**Os08g0347500 Os08g0347500 protein, Oryza sativa**

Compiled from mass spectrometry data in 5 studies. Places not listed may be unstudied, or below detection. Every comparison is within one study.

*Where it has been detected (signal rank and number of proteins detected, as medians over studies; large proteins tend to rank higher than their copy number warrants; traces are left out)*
- leaf: no. 520 of 7000 (4 studies, 300 to 2400)
- shoot: no. 770 of 4300 (1 study)
- leaf (Oryza sativa with Schizotetranychus oryzae): no. 270 of 510 (1 study)
- shoot (Oryza sativa with Rhizoctonia solani): no. 800 of 4300 (1 study)

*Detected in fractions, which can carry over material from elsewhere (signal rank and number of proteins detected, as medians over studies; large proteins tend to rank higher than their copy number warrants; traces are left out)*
- shoot, extracellular vesicles (Oryza sativa with Rhizoctonia solani): no. 730 of 3300 (1 study)
- shoot, extracellular vesicles: no. 1100 of 3900 (1 study)

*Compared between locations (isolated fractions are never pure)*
- seed vs leaf [Oryza sativa]: 7.5× lower (n=3)